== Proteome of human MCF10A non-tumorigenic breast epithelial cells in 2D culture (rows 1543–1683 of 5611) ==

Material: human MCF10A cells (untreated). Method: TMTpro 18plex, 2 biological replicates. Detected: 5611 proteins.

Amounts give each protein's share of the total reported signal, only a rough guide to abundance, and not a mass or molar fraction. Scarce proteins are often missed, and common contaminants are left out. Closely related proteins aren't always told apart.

1543. SH3GLB1, Endophilin-B1	0.018%
1544. UBA3, NEDD8-activating enzyme E1 catalytic subunit	0.018%
1545. DUT, Deoxyuridine 5'-triphosphate nucleotidohydrolase, mitochondrial	0.018%
1546. CCDC6, Coiled-coil domain-containing protein 6	0.018%
1547. GLMN, Glomulin	0.018%
1548. ANAPC1, Anaphase-promoting complex subunit 1	0.018%
1549. LUC7L3, Luc7-like protein 3	0.018%
1550. FXR1, RNA-binding protein FXR1	0.018%
1551. RAPGEF6, Rap guanine nucleotide exchange factor 6	0.018%
1552. AIP, AH receptor-interacting protein	0.018%
1553. CASP8, Caspase-8	0.018%
1554. STXBP3, Syntaxin-binding protein 3	0.018%
1555. CALU, Calumenin	0.018%
1556. POLR1B, DNA-directed RNA polymerase I subunit RPA2	0.018%
1557. AACS, Acetoacetyl-CoA synthetase	0.018%
1558. UGDH, UDP-glucose 6-dehydrogenase	0.018%
1559. DNAJA2, DnaJ homolog subfamily A member 2	0.018%
1560. ARFGEF3, Brefeldin A-inhibited guanine nucleotide-exchange protein 3	0.018%
1561. CTPS2, CTP synthase 2	0.018%
1562. GTF2H4, General transcription factor IIH subunit 4	0.018%
1563. MTCH2, Mitochondrial carrier homolog 2	0.018%
1564. NCAPH, Condensin complex subunit 2	0.018%
1565. VPS13D, Intermembrane lipid transfer protein VPS13D	0.018%
1566. FARSA, Phenylalanine--tRNA ligase alpha subunit	0.018%
1567. TBC1D5, TBC1 domain family member 5	0.018%
1568. MRPL13, Large ribosomal subunit protein uL13m	0.018%
1569. EIF2D, Eukaryotic translation initiation factor 2D	0.018%
1570. TOR1AIP1, Torsin-1A-interacting protein 1	0.018%
1571. GALNT7, N-acetylgalactosaminyltransferase 7	0.018%
1572. DSG2, Desmoglein-2	0.018%
1573. MTMR6, Phosphatidylinositol-3,5-bisphosphate 3-phosphatase MTMR6	0.018%
1574. SEPTIN10, Septin-10	0.018%
1575. YLPM1, YLP motif-containing protein 1	0.018%
1576. TOMM34, Mitochondrial import receptor subunit TOM34	0.018%
1577. SDC1, Syndecan-1	0.018%
1578. COTL1, Coactosin-like protein	0.018%
1579. YME1L1, ATP-dependent zinc metalloprotease YME1L1	0.018%
1580. SPART, Spartin	0.018%
1581. ERGIC1, Endoplasmic reticulum-Golgi intermediate compartment protein 1	0.018%
1582. TPD52L2, Tumor protein D54	0.018%
1583. QDPR, Dihydropteridine reductase	0.018%
1584. SEC24D, Protein transport protein Sec24D	0.018%
1585. MCAT, Malonyl-CoA-acyl carrier protein transacylase, mitochondrial	0.018%
1586. RRS1, Ribosome biogenesis regulatory protein homolog	0.018%
1587. PCNP, PEST proteolytic signal-containing nuclear protein	0.018%
1588. TACC2, Transforming acidic coiled-coil-containing protein 2	0.018%
1589. MT-ND2, NADH-ubiquinone oxidoreductase chain 2	0.017%
1590. TARBP1, tRNA (guanosine(18)-2'-O)-methyltransferase TARBP1	0.017%
1591. GLUL, Glutamine synthetase	0.017%
1592. PPP4R3A, Serine/threonine-protein phosphatase 4 regulatory subunit 3A	0.017%
1593. KDM2A, Lysine-specific demethylase 2A	0.017%
1594. MRPL39, Large ribosomal subunit protein mL39	0.017%
1595. RALY, RNA-binding protein Raly	0.017%
1596. OSTF1, Osteoclast-stimulating factor 1	0.017%
1597. PPAT, Amidophosphoribosyltransferase	0.017%
1598. RAD21, Double-strand-break repair protein rad21 homolog	0.017%
1599. TXLNG, Gamma-taxilin	0.017%
1600. TPMT, Thiopurine S-methyltransferase	0.017%
1601. PPCS, Phosphopantothenate--cysteine ligase	0.017%
1602. HINT1, Adenosine 5'-monophosphoramidase HINT1	0.017%
1603. DDX31, ATP-dependent DNA helicase DDX31	0.017%
1604. NELFCD, Negative elongation factor C/D	0.017%
1605. COLGALT1, Procollagen galactosyltransferase 1	0.017%
1606. YBX3, Y-box-binding protein 3	0.017%
1607. MIA3, Transport and Golgi organization protein 1 homolog	0.017%
1608. PTPN11, Tyrosine-protein phosphatase non-receptor type 11	0.017%
1609. ACTA1, Actin, alpha skeletal muscle	0.017%
1610. MAP3K7, Mitogen-activated protein kinase kinase kinase 7	0.017%
1611. CHMP4B, Charged multivesicular body protein 4b	0.017%
1612. CDK5, Cyclin-dependent kinase 5	0.017%
1613. RBM19, Probable RNA-binding protein 19	0.017%
1614. BRAT1, Integrator complex assembly factor BRAT1	0.017%
1615. SHMT1, Serine hydroxymethyltransferase, cytosolic	0.017%
1616. ABCB10, ATP-binding cassette sub-family B member 10, mitochondrial	0.017%
1617. SEC24A, Protein transport protein Sec24A	0.017%
1618. PSME2, Proteasome activator complex subunit 2	0.017%
1619. MDC1, Mediator of DNA damage checkpoint protein 1	0.017%
1620. PPP2R1B, Serine/threonine-protein phosphatase 2A 65 kDa regulatory subunit A beta isoform	0.017%
1621. ANXA7, Annexin A7	0.017%
1622. NEK7, Serine/threonine-protein kinase Nek7	0.017%
1623. MED23, Mediator of RNA polymerase II transcription subunit 23	0.017%
1624. PRDX4, Peroxiredoxin-4	0.017%
1625. MED1, Mediator of RNA polymerase II transcription subunit 1	0.017%
1626. COG7, Conserved oligomeric Golgi complex subunit 7	0.017%
1627. FARS2, Phenylalanine--tRNA ligase, mitochondrial	0.017%
1628. GALK2, N-acetylgalactosamine kinase	0.017%
1629. FLAD1, FAD synthase	0.017%
1630. MFN1, Mitofusin-1	0.017%
1631. BPNT2, Golgi-resident adenosine 3',5'-bisphosphate 3'-phosphatase	0.017%
1632. SRP14, Signal recognition particle 14 kDa protein	0.017%
1633. DNMBP, Dynamin-binding protein	0.017%
1634. PDK3, [Pyruvate dehydrogenase (acetyl-transferring)] kinase isozyme 3, mitochondrial	0.017%
1635. QKI, KH domain-containing RNA-binding protein QKI	0.017%
1636. PDHX, Pyruvate dehydrogenase protein X component, mitochondrial	0.017%
1637. ITGA5, Integrin alpha-5	0.017%
1638. CIAPIN1, Anamorsin	0.017%
1639. TFIP11, Tuftelin-interacting protein 11	0.017%
1640. RPS14, Small ribosomal subunit protein uS11	0.017%
1641. ILK, Scaffold protein ILK	0.017%
1642. NUTF2, Nuclear transport factor 2	0.017%
1643. PUM1, Pumilio homolog 1	0.017%
1644. UTP18, U3 small nucleolar RNA-associated protein 18 homolog	0.017%
1645. OGFR, Opioid growth factor receptor	0.017%
1646. SFXN1, Sideroflexin-1	0.017%
1647. LPIN1, Phosphatidate phosphatase LPIN1	0.017%
1648. PALLD, Palladin	0.017%
1649. KDM1A, Lysine-specific histone demethylase 1A	0.017%
1650. SNRPD3, Small nuclear ribonucleoprotein Sm D3	0.017%
1651. MTIF2, Translation initiation factor IF-2, mitochondrial	0.017%
1652. NMT1, Glycylpeptide N-tetradecanoyltransferase 1	0.017%
1653. FDXR, NADPH:adrenodoxin oxidoreductase, mitochondrial	0.017%
1654. MAPRE1, Microtubule-associated protein RP/EB family member 1	0.017%
1655. PATL1, Protein PAT1 homolog 1	0.017%
1656. SOD2, Superoxide dismutase [Mn], mitochondrial	0.017%
1657. FCHO2, F-BAR domain only protein 2	0.017%
1658. XAB2, Pre-mRNA-splicing factor SYF1	0.017%
1659. SLC4A1AP, Kanadaptin	0.017%
1660. PSMA2, Proteasome subunit alpha type-2	0.017%
1661. KIAA1217, Sickle tail protein homolog	0.017%
1662. POLDIP2, Polymerase delta-interacting protein 2	0.017%
1663. NAP1L4, Nucleosome assembly protein 1-like 4	0.017%
1664. PPP4R1, Serine/threonine-protein phosphatase 4 regulatory subunit 1	0.017%
1665. FAM98A, Protein FAM98A	0.017%
1666. NCEH1, Neutral cholesterol ester hydrolase 1	0.017%
1667. CTR9, RNA polymerase-associated protein CTR9 homolog	0.017%
1668. RPL27A, Large ribosomal subunit protein uL15	0.017%
1669. ATG7, Ubiquitin-like modifier-activating enzyme ATG7	0.017%
1670. COX4I1, Cytochrome c oxidase subunit 4 isoform 1, mitochondrial	0.017%
1671. NQO1, NAD(P)H dehydrogenase [quinone] 1	0.017%
1672. MMTAG2, Multiple myeloma tumor-associated protein 2	0.017%
1673. HPRT1, Hypoxanthine-guanine phosphoribosyltransferase	0.017%
1674. EPHA2, Ephrin type-A receptor 2	0.017%
1675. KPNA3, Importin subunit alpha-4	0.017%
1676. SF3A2, Splicing factor 3A subunit 2	0.017%
1677. MACROH2A2, Core histone macro-H2A.2	0.017%
1678. MRPL44, Large ribosomal subunit protein mL44	0.017%
1679. HACD3, Very-long-chain (3R)-3-hydroxyacyl-CoA dehydratase 3	0.017%
1680. LTN1, E3 ubiquitin-protein ligase listerin	0.017%
1681. RCN1, Reticulocalbin-1	0.017%
1682. ARFGAP2, ADP-ribosylation factor GTPase-activating protein 2	0.017%
1683. ECI2, Enoyl-CoA delta isomerase 2	0.017%